Title: Copine-3 (cpne1) in Danio rerio [A0A8M2BH47]

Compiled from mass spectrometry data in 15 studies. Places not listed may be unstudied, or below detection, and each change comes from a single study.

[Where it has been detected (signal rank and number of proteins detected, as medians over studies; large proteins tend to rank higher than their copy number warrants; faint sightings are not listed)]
• PAC2 cells: rank 220 of 6400 (1 study)
• sperm: rank 500 of 4700 (1 study)
• atrium: rank 550 of 5300 (1 study)
• ventricle: rank 660 of 5000 (1 study)
• testis: rank 340 of 1100 (1 study)
• larval trunk: rank 830 of 5700 (1 study)
• eye: rank 580 of 2700 (1 study)
• heart: rank 400 of 1200 (1 study)
• embryo: rank 1100 of 5700 (2 studies, 950 to 1300)
• medulla oblongata: rank 370 of 580 (1 study)
• liver: rank 440 of 700 (1 study)
• larva: rank 710 of 1300 (1 study)
• gastrointestinal tract: rank 830 of 1700 (1 study)
• endothelial cells: rank 1100 of 2000 (1 study)

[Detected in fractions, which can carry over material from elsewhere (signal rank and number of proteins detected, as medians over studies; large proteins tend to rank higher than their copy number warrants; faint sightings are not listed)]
• lens, cortex: rank 240 of 1600 (1 study)
• lens, nucleus: rank 270 of 1500 (1 study)

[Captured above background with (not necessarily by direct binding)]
• fully decellularized vs native whole ventricles, in ventricles of adult zebrafish hearts: 2.1× (n=3)